Whole-cell proteome of untreated Mycobacterium tuberculosis H37Rv grown in 7H9 broth [1-299 of 2096]

Cells of the laboratory reference strain M. tuberculosis H37Rv were grown in Middlebrook 7H9 broth supplemented with OADC and Tween-80, without any added compound. They were lysed mechanically and the total protein was digested with trypsin and analysed by label-free LC-MS/MS. These untreated cultures served as the controls for a study of two 2,4-disubstituted pyridine derivatives with antitubercular activity.

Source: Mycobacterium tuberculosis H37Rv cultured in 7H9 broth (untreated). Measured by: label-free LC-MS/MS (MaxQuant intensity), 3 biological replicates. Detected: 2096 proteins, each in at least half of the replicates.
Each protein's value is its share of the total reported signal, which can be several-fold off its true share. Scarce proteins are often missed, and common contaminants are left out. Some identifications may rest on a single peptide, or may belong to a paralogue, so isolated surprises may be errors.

- groEL2 – Chaperonin GroEL 2 [5.3%]
- hspX – Alpha-crystallin [2.7%]
- tuf – Elongation factor Tu [2.5%]
- groES – Co-chaperonin GroES [2.3%]
- metE – 5-methyltetrahydropteroyltriglutamate--homocysteine methyltransferase [1.7%]
- dnaK – Chaperone protein DnaK [1.5%]
- groEL1 – Chaperonin GroEL 1 [1%]
- desA1 – Putative acyl-[acyl-carrier-protein] desaturase DesA1 [0.93%]
- rpoC – DNA-directed RNA polymerase subunit beta' [0.91%]
- atpD – ATP synthase subunit beta [0.87%]
- Rv2623 – Universal stress protein Rv2623 [0.81%]
- atpA – ATP synthase subunit alpha [0.8%]
- acpM – Meromycolate extension acyl carrier protein [0.78%]
- desA2 – Putative acyl-[acyl-carrier-protein] desaturase DesA2 [0.67%]
- etfA – Electron transfer flavoprotein subunit alpha [0.67%]
- pks13 – Polyketide synthase Pks13 [0.67%]
- rpoA – DNA-directed RNA polymerase subunit alpha [0.63%]
- wag31 – Cell wall synthesis protein Wag31 [0.6%]
- mihF – Integration host factor [0.59%]
- rpoB – DNA-directed RNA polymerase subunit beta [0.57%]
- rpsA – Small ribosomal subunit protein bS1 [0.56%]
- ahcY – Adenosylhomocysteinase [0.56%]
- glnA1 – Glutamine synthetase [0.55%]
- fabG4 – 3-oxoacyl-[acyl-carrier-protein] reductase [NADH] [0.53%]
- fadB – Probable fatty oxidation protein FadB [0.49%]
- acg – Putative NAD(P)H nitroreductase acg [0.45%]
- clpC1 – ATP-dependent Clp protease ATP-binding subunit ClpC1 [0.45%]
- fadA2 – Probable acetyl-CoA acyltransferase FadA2 (3-ketoacyl-CoA thiolase) (beta-ketothiolase) [0.45%]
- rplL – Large ribosomal subunit protein bL12 [0.44%]
- lldD – Putative L-lactate dehydrogenase [0.44%]
- glcB – Malate synthase G [0.43%]
- sucC – Succinate--CoA ligase [ADP-forming] subunit beta [0.43%]
- hupB – DNA-binding protein HupB [0.43%]
- Rv1636 – Universal stress protein Rv1636 [0.42%]
- hrp1 – Hypoxic response protein 1 [0.42%]
- ppiA – Peptidyl-prolyl cis-trans isomerase A [0.41%]
- dlaT – Dihydrolipoyllysine-residue acetyltransferase component of pyruvate dehydrogenase complex [0.4%]
- pnp – Polyribonucleotide nucleotidyltransferase [0.4%]
- hbhA – Heparin-binding hemagglutinin [0.39%]
- etfB – Electron transfer flavoprotein subunit beta [0.39%]
- fas – Probable fatty acid synthase Fas (fatty acid synthetase) [0.39%]
- acn – Aconitate hydratase A [0.39%]
- rpsD – Small ribosomal subunit protein uS4 [0.37%]
- metK – S-adenosylmethionine synthase [0.37%]
- accA3 – Biotin-dependent acyl-coenzyme A carboxylase alpha3 subunit [0.36%]
- katG – Catalase-peroxidase [0.36%]
- mas – Probable multifunctional mycocerosic acid synthase membrane-associated Mas [0.35%]
- fhaA – FHA domain-containing protein FhaA [0.35%]
- fusA – Elongation factor G [0.35%]
- moxR1 – Chaperone MoxR1 [0.34%]
- clpB – Chaperone protein ClpB [0.34%]
- Rv3127 – Uncharacterized protein Rv3127 [0.34%]
- serA – D-3-phosphoglycerate dehydrogenase [0.33%]
- fadD32 – Long-chain-fatty-acid--AMP ligase FadD32 [0.33%]
- gap – Glyceraldehyde-3-phosphate dehydrogenase [0.32%]
- fadA3 – Probable beta-ketoacyl CoA thiolase FadA3 [0.31%]
- Rv0831c – Conserved protein [0.31%]
- esxB – ESAT-6-like protein EsxB [0.31%]
- tsf – Elongation factor Ts [0.3%]
- bfrB – Bacterioferritin BfrB [0.29%]
- htpG – Chaperone protein HtpG [0.29%]
- secE2 – Calcium dodecin [0.29%]
- mtrA – DNA-binding response regulator MtrA [0.29%]
- Rv2030c – Uncharacterized protein Rv2030c [0.28%]
- mdh – Malate dehydrogenase [0.28%]
- Rv0248c – Probable succinate dehydrogenase [iron-sulfur subunit] (succinic dehydrogenase) [0.28%]
- kasA – 3-oxoacyl-[acyl-carrier-protein] synthase 1 [0.27%]
- bisC – Probable biotin sulfoxide reductase BisC (BDS reductase) (BSO reductase) [0.27%]
- pspA – PspA protein [0.27%]
- fadD31 – Probable acyl-CoA ligase FadD31 (acyl-CoA synthetase) (acyl-CoA synthase) [0.27%]
- rplB – Large ribosomal subunit protein uL2 [0.27%]
- echA3 – Probable enoyl-CoA hydratase EchA3 (enoyl hydrase) (unsaturated acyl-CoA hydratase) (crotonase) [0.26%]
- fba – Fructose-bisphosphate aldolase [0.26%]
- fadE10 – Probable acyl-CoA dehydrogenase FadE10 [0.25%]
- eno – Enolase [0.25%]
- icd-2 – Isocitrate dehydrogenase [NADP] 2 [0.25%]
- cspA – Probable cold shock protein A [0.25%]
- ilvC – Ketol-acid reductoisomerase (NADP(+)) [0.24%]
- tig – Trigger factor [0.24%]
- rho – Transcription termination factor Rho [0.24%]
- accD5 – Biotin-dependent acetyl-/propionyl-coenzyme A carboxylase beta5 subunit [0.24%]
- Rv2159c – Alkyl hydroperoxide reductase Rv2159c [0.24%]
- fadE5 – Broad-specificity linear acyl-CoA dehydrogenase FadE5 [0.24%]
- gltA2 – Citrate synthase 1 [0.23%]
- Rv3224 – Possible iron-regulated short-chain dehydrogenase/reductase [0.23%]
- fadE23 – Probable acyl-CoA dehydrogenase FadE23 [0.23%]
- rpsE – Small ribosomal subunit protein uS5 [0.23%]
- glgP – Glycogen phosphorylase [0.23%]
- kgd – Multifunctional 2-oxoglutarate metabolism enzyme [0.23%]
- lpdC – Dihydrolipoyl dehydrogenase [0.23%]
- fadE25 – Probable acyl-CoA dehydrogenase FadE25 [0.22%]
- Rv1738 – Uncharacterized protein Rv1738 [0.22%]
- atpFH – ATP synthase subunit b-delta [0.22%]
- fadD28 – Long-chain-fatty-acid--AMP ligase FadD28 [0.21%]
- gdh – NAD-specific glutamate dehydrogenase [0.21%]
- sucD – Succinate--CoA ligase [ADP-forming] subunit alpha [0.21%]
- gyrA – DNA gyrase subunit A [0.21%]
- pknD – Serine/threonine-protein kinase PknD [0.2%]
- eccC3 – ESX-3 secretion system protein EccC3 [0.2%]
- devR – DNA-binding transcriptional activator DevR/DosR [0.2%]
- aceE – Pyruvate dehydrogenase E1 component [0.2%]
- grpE – Protein GrpE [0.2%]
- fumC – Fumarate hydratase class II [0.2%]
- rpsC – Small ribosomal subunit protein uS3 [0.2%]
- Rv1488 – Uncharacterized protein Rv1488 [0.19%]
- frr – Ribosome-recycling factor [0.19%]
- fadA – Putative acyltransferase Rv0859 [0.19%]
- TB16.3 – Conserved protein TB16.3 [0.18%]
- garA – Glycogen accumulation regulator GarA [0.18%]
- fadD2 – Probable fatty-acid-CoA ligase FadD2 (fatty-acid-CoA synthetase) (fatty-acid-CoA synthase) [0.18%]
- rpsB – Small ribosomal subunit protein uS2 [0.18%]
- alaS – Alanine--tRNA ligase [0.18%]
- Rv3269 – Conserved protein [0.18%]
- atpG – ATP synthase gamma chain [0.18%]
- Rv2005c – Universal stress protein Rv2005c [0.17%]
- rpsJ – Small ribosomal subunit protein uS10 [0.17%]
- glyA1 – Serine hydroxymethyltransferase 1 [0.17%]
- Rv3131 – Putative NAD(P)H nitroreductase Rv3131 [0.17%]
- TB18.5 – Conserved protein TB18.5 [0.17%]
- rplD – Large ribosomal subunit protein uL4 [0.17%]
- nusG – Transcription termination/antitermination protein NusG [0.17%]
- rpmC – Large ribosomal subunit protein uL29 [0.17%]
- tkt – Transketolase [0.17%]
- adk – Adenylate kinase [0.17%]
- lsr2 – Nucleoid-associated protein Lsr2 [0.16%]
- kasB – 3-oxoacyl-[acyl-carrier-protein] synthase 2 [0.16%]
- nrdE – Ribonucleoside-diphosphate reductase subunit alpha [0.16%]
- fadE24 – Probable acyl-CoA dehydrogenase FadE24 [0.16%]
- rplJ – Large ribosomal subunit protein uL10 [0.16%]
- crp – CRP-like cAMP-activated global transcriptional regulator [0.16%]
- pckG – Phosphoenolpyruvate carboxykinase [GTP] [0.16%]
- ppa – Inorganic pyrophosphatase [0.16%]
- ettA – Energy-dependent translational throttle protein EttA [0.16%]
- rplY – Large ribosomal subunit protein bL25 [0.15%]
- echA6 – Probable enoyl-CoA hydratase EchA6 [0.15%]
- prs – Ribose-phosphate pyrophosphokinase [0.15%]
- pepA – Probable cytosol aminopeptidase [0.15%]
- pcaA – Cyclopropane mycolic acid synthase 3 [0.15%]
- tal – Transaldolase [0.15%]
- htdY – 3-hydroxyacyl-thioester dehydratase Y [0.15%]
- infB – Translation initiation factor IF-2 [0.15%]
- ahpC – Alkyl hydroperoxide reductase C [0.15%]
- Rv2204c – Protein Rv2204c [0.14%]
- fadD15 – Long-chain-fatty-acid--CoA ligase FadD15 [0.14%]
- pepN – Probable aminopeptidase N PepN (Lysyl aminopeptidase) (LYS-AP) (alanine aminopeptidase) [0.14%]
- Rv2624c – Universal stress protein Rv2624c [0.14%]
- echA21 – Possible enoyl-CoA hydratase EchA21 (enoyl hydrase) (unsaturated acyl-CoA hydratase) (crotonase) [0.14%]
- Rv2140c – UPF0098 protein Rv2140c [0.14%]
- qcrA – Cytochrome bc1 complex Rieske iron-sulfur subunit [0.14%]
- Rv2971 – Aldo-keto reductase Rv2971 [0.14%]
- Rv1996 – Universal stress protein Rv1996 [0.14%]
- pstS1 – Phosphate-binding protein PstS 1 [0.14%]
- dhmA1 – Haloalkane dehalogenase 1 [0.14%]
- tgs1 – Probable diacyglycerol O-acyltransferase tgs1 [0.14%]
- Rv1211 – Conserved protein [0.14%]
- gyrB – DNA gyrase subunit B [0.13%]
- trpC – Indole-3-glycerol phosphate synthase [0.13%]
- rplA – Large ribosomal subunit protein uL1 [0.13%]
- Rv0247c – Probable succinate dehydrogenase [iron-sulfur subunit] (succinic dehydrogenase) [0.13%]
- rpsI – Small ribosomal subunit protein uS9 [0.13%]
- mpt64 – Immunogenic protein MPT64 [0.13%]
- ideR – Iron-dependent repressor IdeR [0.13%]
- secA1 – Protein translocase subunit SecA 1 [0.13%]
- Rv1543 – Uncharacterized oxidoreductase Rv1543 [0.13%]
- greA – Transcription elongation factor GreA [0.13%]
- rplC – Large ribosomal subunit protein uL3 [0.13%]
- Rv2969c – Possible conserved membrane or secreted protein [0.12%]
- mmaA4 – Hydroxymycolate synthase MmaA4 [0.12%]
- cmaA2 – Cyclopropane mycolic acid synthase 2 [0.12%]
- Rv0088 – Uncharacterized protein Rv0088 [0.12%]
- rpsP – Small ribosomal subunit protein bS16 [0.12%]
- korB – 2-oxoglutarate oxidoreductase subunit KorB [0.12%]
- pyk – Pyruvate kinase [0.12%]
- Rv0148 – Putative short-chain type dehydrogenase/reductase Rv0148 [0.12%]
- ctaC – Cytochrome c oxidase subunit 2 [0.12%]
- rpsM – Small ribosomal subunit protein uS13 [0.12%]
- umaA – S-adenosylmethionine-dependent methyltransferase UmaA [0.12%]
- rpsG – Small ribosomal subunit protein uS7 [0.12%]
- espR – Nucleoid-associated protein EspR [0.12%]
- Rv2226 – Uncharacterized protein Rv2226 [0.12%]
- carD – RNA polymerase-binding transcription factor CarD [0.12%]
- Rv1771 – L-gulono-1,4-lactone dehydrogenase [0.12%]
- pdtaR – Transcriptional regulatory protein PdtaR [0.12%]
- pdxS – Pyridoxal 5'-phosphate synthase subunit PdxS [0.12%]
- glpX – Fructose-1,6-bisphosphatase class 2 [0.12%]
- fadE4 – Probable acyl-CoA dehydrogenase FadE4 [0.12%]
- Rv0569 – Uncharacterized protein Rv0569 [0.11%]
- ino1 – Inositol-3-phosphate synthase [0.11%]
- Rv3716c – Nucleoid-associated protein Rv3716c [0.11%]
- Rv0466 – Conserved protein [0.11%]
- Rv3720 – Probable fatty acid methyltransferase Rv3720 [0.11%]
- fadB2 – 3-hydroxybutyryl-CoA dehydrogenase [0.11%]
- Rv3722c – Aspartate aminotransferase [0.11%]
- rpsF – Small ribosomal subunit protein bS6 [0.11%]
- sseA – Putative thiosulfate sulfurtransferase SseA [0.11%]
- eccA3 – ESX-3 secretion system protein EccA3 [0.11%]
- Rv1264 – pH-sensitive adenylate cyclase Rv1264 [0.11%]
- Rv2280 – Uncharacterized FAD-linked oxidoreductase Rv2280 [0.11%]
- Rv0079 – Dormancy associated translation inhibitor [0.11%]
- Rv3520c – Putative coenzyme F420-dependent oxidoreductase Rv3520c [0.11%]
- dnaN – Beta sliding clamp [0.11%]
- icl – Isocitrate lyase [0.11%]
- rplI – Large ribosomal subunit protein bL9 [0.1%]
- rne – Ribonuclease E [0.1%]
- Rv2509 – Probable short-chain type dehydrogenase/reductase [0.1%]
- devS – Oxygen sensor histidine kinase response regulator DevS/DosS [0.1%]
- espE – ESX-1 secretion-associated protein EspE [0.1%]
- pgk – Phosphoglycerate kinase [0.1%]
- Rv0635 – UPF0336 protein Rv0635 [0.1%]
- Rv0566c – Nucleotide-binding protein Rv0566c [0.1%]
- fbpA – Diacylglycerol acyltransferase/mycolyltransferase Ag85A [0.1%]
- sodB – Superoxide dismutase [Fe] [0.1%]
- adhB – Alcohol dehydrogenase B [0.1%]
- rplF – Large ribosomal subunit protein uL6 [0.1%]
- leuB – 3-isopropylmalate dehydrogenase [0.098%]
- rpsL – Small ribosomal subunit protein uS12 [0.098%]
- Rv0147 – Probable aldehyde dehydrogenase (NAD+) dependent [0.098%]
- fadE6 – Probable acyl-CoA dehydrogenase FadE6 [0.097%]
- ctpC – Manganese-exporting P-type ATPase [0.096%]
- tgs2 – Probable diacyglycerol O-acyltransferase tgs2 [0.096%]
- mmaA2 – Cyclopropane mycolic acid synthase MmaA2 [0.096%]
- Rv0227c – Probable conserved membrane protein [0.095%]
- topA – DNA topoisomerase 1 [0.095%]
- Rv0530 – Conserved protein [0.095%]
- mkl – Probable ribonucleotide transport ATP-binding protein mkl [0.095%]
- korA – 2-oxoglutarate oxidoreductase subunit KorA [0.094%]
- lprG – Lipoarabinomannan carrier protein LprG [0.094%]
- secA2 – Protein translocase subunit SecA 2 [0.093%]
- Rv2629 – Uncharacterized protein Rv2629 [0.093%]
- Rv2298 – Uncharacterized oxidoreductase Rv2298 [0.093%]
- Rv2627c – Uncharacterized protein Rv2627c [0.093%]
- qcrB – Cytochrome bc1 complex cytochrome b subunit [0.093%]
- rplV – Large ribosomal subunit protein uL22 [0.093%]
- Rv2953 – Trans-acting enoyl reductase [0.092%]
- TB9.4 – Conserved protein TB9.4 [0.092%]
- fadA4 – Probable acetyl-CoA acetyltransferase [0.091%]
- serC – Phosphoserine aminotransferase [0.09%]
- Rv2927c – Uncharacterized protein Rv2927c [0.09%]
- Rv0183 – Monoacylglycerol lipase [0.088%]
- Rv0580c – Conserved protein [0.088%]
- rpsQ – Small ribosomal subunit protein uS17 [0.088%]
- Rv2952 – Phthiotriol/phenolphthiotriol dimycocerosates methyltransferase [0.087%]
- rplW – Large ribosomal subunit protein uL23 [0.087%]
- atpF – ATP synthase subunit b [0.086%]
- sppA – Possible protease IV SppA (endopeptidase IV) (signal peptide peptidase) [0.086%]
- purL – Phosphoribosylformylglycinamidine synthase subunit PurL [0.086%]
- Rv2091c – Uncharacterized protein Rv2091c [0.086%]
- dapD – 2,3,4,5-tetrahydropyridine-2,6-dicarboxylate N-succinyltransferase [0.085%]
- rpsH – Small ribosomal subunit protein uS8 [0.085%]
- clpP2 – ATP-dependent Clp protease proteolytic subunit 2 [0.084%]
- Rv0036c – Uncharacterized protein Rv0036c [0.084%]
- Rv2028c – Universal stress protein Rv2028c [0.084%]
- leuA – 2-isopropylmalate synthase [0.084%]
- lppX – Putative phthiocerol dimycocerosate transporter LppX [0.084%]
- ctpA – Copper-exporting P-type ATPase [0.084%]
- rplS – Large ribosomal subunit protein bL19 [0.083%]
- adhC – NADP-dependent alcohol dehydrogenase C [0.082%]
- hadB – (3R)-hydroxyacyl-ACP dehydratase subunit HadB [0.082%]
- aroG – Phospho-2-dehydro-3-deoxyheptonate aldolase AroG [0.081%]
- hisE – Phosphoribosyl-ATP pyrophosphatase [0.081%]
- Rv0250c – Uncharacterized protein Rv0250c [0.081%]
- Rv2302 – Uncharacterized protein Rv2302 [0.08%]
- adoK – Adenosine kinase [0.08%]
- dnaJ1 – Chaperone protein DnaJ 1 [0.079%]
- Rv1836c – Uncharacterized protein Rv1836c [0.079%]
- gltX – Glutamate--tRNA ligase [0.078%]
- trxA – Thioredoxin [0.077%]
- dnaJ2 – Chaperone protein DnaJ 2 [0.077%]
- Rv3075c – Conserved protein [0.076%]
- clpP1 – ATP-dependent Clp protease proteolytic subunit 1 [0.076%]
- htrA1 – Probable serine protease HtrA1 [0.076%]
- ilvB1 – Acetolactate synthase large subunit IlvB1 [0.075%]
- ilvX – Putative acetolactate synthase large subunit IlvX [0.075%]
- sigA – RNA polymerase sigma factor SigA [0.075%]
- Rv3747 – Conserved protein [0.075%]
- Rv3134c – Universal stress protein Rv3134c [0.074%]
- eccC5 – ESX-5 secretion system protein EccC5 [0.072%]
- rplT – Large ribosomal subunit protein bL20 [0.072%]
- Rv3094c – Hydroxylase [0.072%]
- Rv1404 – Probable transcriptional regulatory protein [0.072%]
- mtcA1 – Beta-carbonic anhydrase 1 [0.072%]
- inhA – Enoyl-[acyl-carrier-protein] reductase [NADH] [0.072%]
- Rv1544 – Possible ketoacyl reductase [0.072%]
- Rv3920c – Conserved protein similar to jag protein [0.072%]
- Rv1245c – Probable short-chain type dehydrogenase/reductase [0.071%]
- hom – Homoserine dehydrogenase [0.07%]
- Rv1856c – Putative oxidoreductase Rv1856c [0.07%]
- sir – Sulfite reductase [ferredoxin] [0.07%]
- proA – Gamma-glutamyl phosphate reductase [0.07%]
- rplP – Large ribosomal subunit protein uL16 [0.069%]
- pntB [0.069%]
- eccB3 – ESX-3 secretion system ATPase EccB3 [0.069%]
- nuoG – NADH-quinone oxidoreductase subunit G [0.069%]
- cbs – Probable cystathionine beta-synthase Rv1077 [0.067%]
- guaB1 – GMP reductase [0.067%]
- Rv0146 – Putative S-adenosyl-L-methionine-dependent methyltransferase Rv0146 [0.067%]
- Rv3099c – Conserved protein [0.067%]
- infC – Translation initiation factor IF-3 [0.067%]
- espI – ESX-1 secretion-associated protein EspI [0.066%]

Chaperones (GroEL2, GroES, DnaK) and elongation factor Tu are among the most abundant proteins, along with enzymes of mycolic acid and fatty acid synthesis such as AcpM, Pks13, FabG4, Fas and the desaturases DesA1 and DesA2. Several members of the hypoxia-induced DosR regulon also rank high, including alpha-crystallin (HspX), Rv2623, Hrp1 and Acg. This suggests the cultures were at least partly oxygen-limited or approaching stationary phase when harvested.